== Protein content of 3-day-old Arabidopsis thaliana seedlings (rows 1–271 of 3260) ==

Whole wild-type Arabidopsis thaliana seedlings were harvested three days after germination on half-strength Murashige and Skoog medium with sucrose, and their total protein was analysed. At this age, seedlings are still using the reserves stored in the seed while their cotyledons turn green and build chloroplasts.

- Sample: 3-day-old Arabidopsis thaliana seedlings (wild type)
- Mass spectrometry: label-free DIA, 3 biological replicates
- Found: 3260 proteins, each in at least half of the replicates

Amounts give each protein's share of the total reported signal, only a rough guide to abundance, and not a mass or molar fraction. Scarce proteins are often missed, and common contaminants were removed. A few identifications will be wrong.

12S seed storage protein CRC (CRC): 140000 ppm; Ribulose bisphosphate carboxylase large chain (rbcL): 96000 ppm; 12S seed storage protein CRA1 (CRA1): 78000 ppm; Ribulose bisphosphate carboxylase small subunit 3B, chloroplastic (RBCS-3B/RBCS-2B): 33000 ppm; 2S seed storage protein 3 (AT2S3): 28000 ppm; 12S seed storage protein CRB (CRB): 14000 ppm; AT1G29910.1: 12000 ppm; Elongation factor 1-alpha (At1g07920): 12000 ppm; 5-methyltetrahydropteroyltriglutamate--homocysteine methyltransferase 1 (MS1): 11000 ppm; Glyceraldehyde-3-phosphate dehydrogenase GAPC2, cytosolic (GAPC2): 11000 ppm; ATP synthase subunit beta, chloroplastic (atpB): 9600 ppm; Vicilin-like seed storage protein At3g22640 (PAP85): 8800 ppm; Ribulose bisphosphate carboxylase/oxygenase activase, chloroplastic (RCA): 7900 ppm; ATP synthase subunit alpha, chloroplastic (atpA): 7500 ppm; Heat shock 70 kDa protein 1 (HSP70-1): 6700 ppm.
ATP synthase subunit beta-1, mitochondrial (At5g08670/At5g08680/At5g08690): 6500 ppm; Beta-glucosidase 23 (BGLU23): 6000 ppm; Adenosylhomocysteinase 1 (SAHH1): 5800 ppm; Photosystem II CP43 reaction center protein (psbC): 5500 ppm; Catalase-3 (CAT3): 5300 ppm; Isocitrate lyase (ICL): 4900 ppm; Photosystem II CP47 reaction center protein (psbB): 4900 ppm; ATP synthase subunit alpha, mitochondrial (At2g07698): 4200 ppm; Chaperonin 60 subunit beta 1, chloroplastic (CPN60B1): 4200 ppm; Chaperonin 60 subunit alpha 1, chloroplastic (CPN60A1): 4100 ppm; 2S seed storage protein 4 (AT2S4): 3700 ppm; AT5G50600.1: 3500 ppm; Ribulose bisphosphate carboxylase small subunit 1A, chloroplastic (RBCS-1A): 3500 ppm; Elongation factor Tu, chloroplastic (TUFA): 3500 ppm; Glyceraldehyde-3-phosphate dehydrogenase GAPA2, chloroplastic (GAPA2): 3400 ppm.
Elongation factor 2 (LOS1): 3400 ppm; Inactive GDSL esterase/lipase-like protein 23 (GLL23): 3400 ppm; Oxygen-evolving enhancer protein 1-1, chloroplastic (PSBO1): 3300 ppm; Heat shock protein 90-4 (HSP90-4): 3300 ppm; 12S seed storage protein CRD (CRD): 3300 ppm; Malate dehydrogenase 1, cytoplasmic (MDH1): 3200 ppm; Fructose-bisphosphate aldolase 1, chloroplastic (FBA1): 3100 ppm; Glycolate oxidase 1 (GLO1): 3000 ppm; ADP,ATP carrier protein 1, mitochondrial (AAC1): 3000 ppm; Beta carbonic anhydrase 1, chloroplastic (BCA1): 3000 ppm; Catalase-2 (CAT2): 2900 ppm; Heat shock 70 kDa protein 7, chloroplastic (HSP70-7): 2900 ppm; PYK10-binding protein 1 (PBP1): 2900 ppm; Transketolase-1, chloroplastic (TKL-1): 2900 ppm; Photosystem II protein D1 (psbA): 2900 ppm.
Chlorophyll a-b binding protein CP26, chloroplastic (LHCB5): 2800 ppm; AT5G62690.1: 2800 ppm; Large ribosomal subunit protein uL6z/uL6y (RPL9B): 2600 ppm; Photosystem II D2 protein (psbD): 2600 ppm; Small ribosomal subunit protein eS4z (RPS4A/RPS4B/RPS4D): 2300 ppm; Small ribosomal subunit protein uS4z (RPS9B): 2300 ppm; V-type proton ATPase catalytic subunit A (VHA-A): 2300 ppm; Malate dehydrogenase 2, mitochondrial (At3g15020): 2200 ppm; S-adenosylmethionine synthase 1 (SAM1): 2200 ppm; Eukaryotic initiation factor 4A-1 (EIF4A1): 2200 ppm; Vicilin-like seed storage protein At2g28490 (At2g28490): 2200 ppm; Malate synthase (MLS): 2200 ppm; Tubulin alpha-2/alpha-4 chain (At1g04820): 2100 ppm; 3-ketoacyl-CoA thiolase 2, peroxisomal (PED1): 2100 ppm; Bifunctional enolase 2/transcriptional activator (ENO2): 2100 ppm.
Small ribosomal subunit protein uS13z/uS13y/uS13x (RPS18A): 2100 ppm; Chaperone protein ClpC2, chloroplastic (CLPC2): 2100 ppm; L-ascorbate peroxidase 1, cytosolic (APX1): 2100 ppm; Fructose-bisphosphate aldolase 8, cytosolic (FBA8): 2000 ppm; Small ribosomal subunit protein uS2z (RPSaA): 2000 ppm; ADP,ATP carrier protein 2, mitochondrial (AAC2): 1900 ppm; Glutathione S-transferase U19 (GSTU19): 1800 ppm; Photosystem I reaction center subunit III, chloroplastic (PSAF): 1800 ppm; Large ribosomal subunit protein P2y (RPP2B): 1800 ppm; Thiohydroximate-O-sulfate sulfur/sulfate-lyase (nitrile-forming) NSP1 (NSP1): 1800 ppm; Glutamine synthetase, chloroplastic/mitochondrial (GLN2): 1800 ppm; AT3G12915.1: 1800 ppm; GDSL esterase/lipase At5g45950 (At5g45950): 1800 ppm; Oleosin 21.2 kDa (At5g40420): 1700 ppm; Photosystem I reaction center subunit II-2, chloroplastic (PSAD2/psaD1): 1700 ppm.
Cytochrome f (petA): 1700 ppm; Ketol-acid reductoisomerase, chloroplastic (At3g58610): 1600 ppm; Beta-glucosidase 21 (BGLU21): 1600 ppm; Large ribosomal subunit protein uL4z (RPL4A): 1600 ppm; Small ribosomal subunit protein eS8z (RPS8A): 1600 ppm; Small ribosomal subunit protein RACK1z (RACK1A): 1600 ppm; Oleosin 18.5 kDa (At4g25140): 1600 ppm; Oxygen-evolving enhancer protein 2-1, chloroplastic (PSBP1): 1600 ppm; Fructose-bisphosphate aldolase 6, cytosolic (FBA6): 1500 ppm; Peroxisomal fatty acid beta-oxidation multifunctional protein MFP2 (MFP2): 1500 ppm; 14-3-3-like protein GF14 psi (GRF3): 1500 ppm; Photosystem I P700 chlorophyll a apoprotein A2 (psaB): 1500 ppm; Small ribosomal subunit protein uS15y (RPS13B): 1500 ppm; Large ribosomal subunit protein eL18y (RPL18B): 1500 ppm; Large ribosomal subunit protein uL2z (RPL8A): 1500 ppm.
Ubiquitin-ribosomal protein eS31y fusion protein (RPS27AB/RPS27AC): 1500 ppm; Nucleoside diphosphate kinase 1 (NDK1): 1500 ppm; Photosystem I P700 chlorophyll a apoprotein A1 (psaA): 1500 ppm; Large ribosomal subunit protein bL12cz (RPL12A/RPL12C): 1400 ppm; Triosephosphate isomerase, cytosolic (CTIMC): 1400 ppm; Aconitate hydratase 1 (ACO1): 1400 ppm; 2S seed storage protein 1 (AT2S1): 1400 ppm; Chlorophyll a-b binding protein CP29.2, chloroplastic (LHCB4.2): 1400 ppm; 2S seed storage protein 5 (SESA5): 1400 ppm; Protochlorophyllide reductase B, chloroplastic (PORB): 1400 ppm; Aconitate hydratase 3, mitochondrial (ACO3): 1400 ppm; 20 kDa chaperonin, chloroplastic (CPN20): 1400 ppm; 2-Cys peroxiredoxin BAS1, chloroplastic (BAS1): 1400 ppm; Jacalin-related lectin 34 (JAL34): 1400 ppm; Glyceraldehyde-3-phosphate dehydrogenase GAPB, chloroplastic (GAPB): 1300 ppm.
Heat shock 70 kDa protein BIP1 (BIP1): 1300 ppm; Chlorophyll a-b binding protein CP29.1, chloroplastic (LHCB4.1): 1300 ppm; Histone H4 (At1g07660): 1300 ppm; Phosphoglycerate kinase 2, chloroplastic (At1g56190): 1300 ppm; V-type proton ATPase subunit B2 (VHA-B2): 1200 ppm; ATP synthase gamma chain 1, chloroplastic (ATPC1): 1200 ppm; Small ribosomal subunit protein uS5z (RPS2A/RPS2B): 1200 ppm; Large ribosomal subunit protein eL14y (RPL14B): 1200 ppm; Nitrilase 1 (NIT1): 1200 ppm; Small ribosomal subunit protein uS3y (RPS3B): 1200 ppm; Translationally-controlled tumor protein 1 (TCTP1): 1200 ppm; Small ribosomal subunit protein uS11z (RPS14A): 1200 ppm; DEAD-box ATP-dependent RNA helicase 3, chloroplastic (RH3): 1100 ppm; Vicilin-like seed storage protein At4g36700 (At4g36700): 1100 ppm; Large ribosomal subunit protein uL30y (RPL7B): 1100 ppm.
Oleosin 5 (At3g01570): 1100 ppm; Glycine-rich RNA-binding protein 8 (RBG8): 1100 ppm; Cytosolic isocitrate dehydrogenase [NADP] (CICDH): 1100 ppm; Ferredoxin-dependent glutamate synthase 1, chloroplastic/mitochondrial (GLU1): 1100 ppm; Actin-11 (ACT11): 1100 ppm; Aspartic proteinase A1 (APA1): 1100 ppm; Small ribosomal subunit protein eS7y (RPS7B): 1100 ppm; S-adenosylmethionine synthase 3 (METK3): 1000 ppm; Peptidyl-prolyl cis-trans isomerase CYP20-3, chloroplastic (CYP20-3): 1000 ppm; Phosphoenolpyruvate carboxykinase (ATP) 1 (PCK1): 1000 ppm; Phosphoribulokinase, chloroplastic (At1g32060): 1000 ppm; Geranylgeranyl diphosphate reductase, chloroplastic (CHLP): 1000 ppm; Large ribosomal subunit protein uL14x/uL14z/uL14y (RPL23A): 1000 ppm; Large ribosomal subunit protein uL5z (RPL11A/RPL11B): 1000 ppm; Large ribosomal subunit protein eL13z (RPL13B): 990 ppm.
Heat shock 70 kDa protein 6, chloroplastic (HSP70-6): 990 ppm; Phosphoglycerate kinase 3, cytosolic (PGK3): 990 ppm; Non-specific lipid-transfer protein 2 (LTP2): 980 ppm; Catalase-1 (CAT1): 970 ppm; Glyceraldehyde-3-phosphate dehydrogenase GAPA1, chloroplastic (GAPA1): 960 ppm; Photosystem I chlorophyll a/b-binding protein 3-1, chloroplastic (LHCA3): 950 ppm; Large ribosomal subunit protein eL8y (RPL7AB): 940 ppm; Aspartate aminotransferase 3, chloroplastic (ASP3): 940 ppm; Peroxiredoxin-2E, chloroplastic (PRXIIE): 940 ppm; Fructose-bisphosphate aldolase 2, chloroplastic (FBA2): 930 ppm; Porphobilinogen deaminase, chloroplastic (HEMC): 930 ppm; Elongation factor 1-delta 1 (At1g30230): 920 ppm; S-adenosylmethionine synthase 4 (METK4): 920 ppm; Beta carbonic anhydrase 2, chloroplastic (BCA2): 920 ppm; AT1G15820.1: 910 ppm.
Mitochondrial outer membrane protein porin 1 (VDAC1): 910 ppm; Large ribosomal subunit protein uL3z (ARP1): 910 ppm; Small ribosomal subunit protein eS6y (RPS6B): 900 ppm; ADP-ribosylation factor 1 (ARF1): 890 ppm; Large ribosomal subunit protein uL11x (RPL12C): 880 ppm; Actin-8 (ACT8/ACT2): 880 ppm; Chlorophyll a-b binding protein 2.2, chloroplastic (LHCB2.2/LHCB2.1/LHCB2.4): 880 ppm; Large ribosomal subunit protein uL18z (RPL5A/RPL5B): 870 ppm; Mitochondrial phosphate carrier protein 3, mitochondrial (MPT3): 870 ppm; Chaperonin CPN60, mitochondrial (CPN60): 870 ppm; Probable mitochondrial-processing peptidase subunit beta, mitochondrial (MPPbeta): 870 ppm; Enoyl-[acyl-carrier-protein] reductase [NADH], chloroplastic (MOD1): 870 ppm; Elongation factor G, chloroplastic (CPEFG): 850 ppm; UDP-arabinopyranose mutase 1 (RGP1): 850 ppm; Peptidyl-prolyl cis-trans isomerase CYP18-3 (CYP18-3): 840 ppm.
Phospholipase D alpha 1 (PLDALPHA1): 840 ppm; Small ribosomal subunit protein eS19x (RPS19C): 830 ppm; Serine hydroxymethyltransferase 4 (SHM4): 830 ppm; Probable aquaporin TIP3-2 (TIP3-2/TIP3-1): 820 ppm; Aspartate aminotransferase, mitochondrial (ASP1): 820 ppm; UTP--glucose-1-phosphate uridylyltransferase 1 (UGP1): 820 ppm; ATPase 2, plasma membrane-type (AHA2): 820 ppm; Glycolate oxidase 2 (GLO2): 810 ppm; Oil body-associated protein 1A (OBAP1A): 800 ppm; Small ribosomal subunit protein uS8z/uS8w (RPS15AA): 800 ppm; Ribulose bisphosphate carboxylase/oxygenase activase, chloroplastic (At1g73110): 790 ppm; Large ribosomal subunit protein uL15y (RPL27AB/RPL27AC): 780 ppm; Superoxide dismutase [Fe] 1, chloroplastic (FSD1): 780 ppm; Oleosin 20.3 kDa (OL2): 780 ppm; Nucleoside diphosphate kinase III, chloroplastic/mitochondrial (NDPK3): 760 ppm.
Calmodulin-7 (CAM7/CAM6): 760 ppm; D-3-phosphoglycerate dehydrogenase 1, chloroplastic (PGDH1): 750 ppm; Photosystem I iron-sulfur center (psaC): 750 ppm; Heat shock protein 90-5, chloroplastic (HSP90-5): 750 ppm; Small ribosomal subunit protein eS1z (RPS3AA): 740 ppm; Defensin-like protein 192 (ATTI7): 740 ppm; Large ribosomal subunit protein eL22y (RPL22C): 740 ppm; Sedoheptulose-1,7-bisphosphatase, chloroplastic (At3g55800): 730 ppm; Probable 2,3-bisphosphoglycerate-independent phosphoglycerate mutase 2 (PGM2): 730 ppm; Aminomethyltransferase, mitochondrial (GDCST): 730 ppm; Probable histone H2A.3 (At4g27230): 730 ppm; Photosystem II 22 kDa protein, chloroplastic (PSBS): 730 ppm; Monodehydroascorbate reductase, chloroplastic/mitochondrial (MDAR5): 720 ppm; Large ribosomal subunit protein eL20y (RPL18AB): 710 ppm; Ribonuclease TUDOR 1 (TSN1): 710 ppm.
Pyrophosphate-energized vacuolar membrane proton pump 1 (AVP1): 700 ppm; Protein disulfide isomerase-like 1-1 (PDIL1-1): 700 ppm; Glutamate-1-semialdehyde 2,1-aminomutase 1, chloroplastic (GSA1): 700 ppm; Cell division control protein 48 homolog A (CDC48A): 690 ppm; Peptidyl-prolyl cis-trans isomerase CYP19-1 (CYP19-1): 690 ppm; Small ribosomal subunit protein bS1c (RPS1): 690 ppm; Phosphoglycerate kinase 1, chloroplastic (PGK1): 680 ppm; Magnesium-chelatase subunit ChlI-1, chloroplastic (CHLI1): 680 ppm; Large ribosomal subunit protein uL11c (RPL11): 670 ppm; AT1G03230.1: 670 ppm; Bet v I/Major latex protein domain-containing protein (At4g23680): 670 ppm; Small ribosomal subunit protein uS10y (RPS20B): 670 ppm; Embryo-specific protein ATS3 (ATS3): 660 ppm; Oil body-associated protein 2A (OBAP2A): 660 ppm; (thale cress) hypothetical protein (At1g54860): 660 ppm.
Tripeptidyl-peptidase 2 (TPP2): 650 ppm; Glutamate synthase 1 [NADH], chloroplastic (GLT1): 650 ppm; Large ribosomal subunit protein eL27x (RPL27C): 650 ppm; Serine--glyoxylate aminotransferase (AGT1): 650 ppm; Glutamate--glyoxylate aminotransferase 1 (GGAT1): 640 ppm; Large ribosomal subunit protein uL22z (RPL17A/RPL17B): 640 ppm; Bet v I/Major latex protein domain-containing protein (At4g23670): 640 ppm; 6-phosphogluconate dehydrogenase, decarboxylating 1, chloroplastic (PGD1): 640 ppm; NADPH-dependent aldehyde reductase 1, chloroplastic (ChlADR1): 630 ppm; Probable elongation factor 1-gamma 1 (At1g09640): 630 ppm; Probable elongation factor 1-gamma 2 (At1g57720): 630 ppm; Large ribosomal subunit protein uL16z (RPL10A): 630 ppm; Small ribosomal subunit protein uS9x (RPS16C): 630 ppm; PLAT domain-containing protein 1 (PLAT1): 630 ppm; Small ribosomal subunit protein uS4c (rps4): 620 ppm.
Phosphoenolpyruvate carboxylase 2 (PPC2): 620 ppm; Large ribosomal subunit protein uL29y (RPL35B): 620 ppm; Large ribosomal subunit protein eL6x (RPL6C): 620 ppm; Lactoylglutathione lyase GLX1 (GLX1): 620 ppm; Mitochondrial outer membrane protein porin 3 (VDAC3): 610 ppm; Presequence protease 1, chloroplastic/mitochondrial (PREP1): 610 ppm; GDSL esterase/lipase 22 (GLL22): 610 ppm; Triosephosphate isomerase, chloroplastic (TIM): 600 ppm; Large ribosomal subunit protein uL6c (RPL6): 600 ppm; Protein TOC75-3, chloroplastic (TOC75-3): 600 ppm; Glycerate dehydrogenase HPR, peroxisomal (HPR): 590 ppm; Pyridoxal 5'-phosphate synthase subunit PDX1.1 (PDX11): 590 ppm; Large ribosomal subunit protein uL5c (RPL5): 580 ppm; Puromycin-sensitive aminopeptidase (MPA1): 580 ppm; Glycine dehydrogenase (decarboxylating) 2, mitochondrial (GLDP2): 580 ppm.
Non-specific lipid-transfer protein 1 (LTP1): 580 ppm; Nucleoside diphosphate kinase IV, chloroplastic/mitochondrial (NDK4): 570 ppm; Calnexin homolog 1 (CNX1): 570 ppm; Major latex protein, putative (At3g26450): 570 ppm; Large ribosomal subunit protein uL1c (RPL1): 560 ppm; 29 kDa ribonucleoprotein, chloroplastic (CP29A): 550 ppm; Histone H2B.1 (At1g07790/At2g28720/H2B/…): 550 ppm; Spermidine synthase 1 (SPDSYN1): 550 ppm; RNA helicase (At5g11200): 540 ppm; Cysteine synthase, chloroplastic/chromoplastic (OASB): 530 ppm; V-type proton ATPase subunit E1 (VHA-E1): 530 ppm; Small ribosomal subunit protein uS7z (RPS5A): 530 ppm; Small ribosomal subunit protein uS17z (RPS11A): 520 ppm; Glutathione S-transferase F9 (GSTF9): 520 ppm; Large ribosomal subunit protein uL10x (RPP0C): 520 ppm.
Serine hydroxymethyltransferase 2, mitochondrial (SHM2): 520 ppm; Large ribosomal subunit protein uL1z (RPL10AA): 520 ppm; Biotin carboxylase, chloroplastic (CAC2): 510 ppm; Jacalin-related lectin 11 (JAL11): 510 ppm; Large ribosomal subunit protein uL4c (RPL4): 510 ppm; GTP-binding nuclear protein Ran-1 (RAN1): 510 ppm; Ferredoxin--nitrite reductase, chloroplastic (NIR1): 500 ppm; Glycine--tRNA ligase, mitochondrial 1 (At1g29880): 490 ppm; Alpha-xylosidase 1 (XYL1): 490 ppm; Small ribosomal subunit protein eS24y (RPS24B): 490 ppm; Heat shock protein 90-6, mitochondrial (HSP90-6): 490 ppm; Large ribosomal subunit protein uL23z (RPL23AA/RPL23AB): 480 ppm; Annexin D2 (ANN2): 480 ppm; Carbamoyl phosphate synthase arginine-specific large chain, chloroplastic (CARB): 480 ppm; Peptidase A1 domain-containing protein (At3g54400): 470 ppm.
Uncharacterized protein At5g02240 (At5g02240): 470 ppm.

The 12S cruciferins (CRC, CRA1, CRB) and 2S albumins are among the most abundant proteins, next to Rubisco. This shows that seed storage reserves have not yet been used up at three days. Isocitrate lyase, a glyoxylate-cycle enzyme that converts stored oil into sugar, also ranks high, as do catalases, which fits reserve mobilization in young seedlings.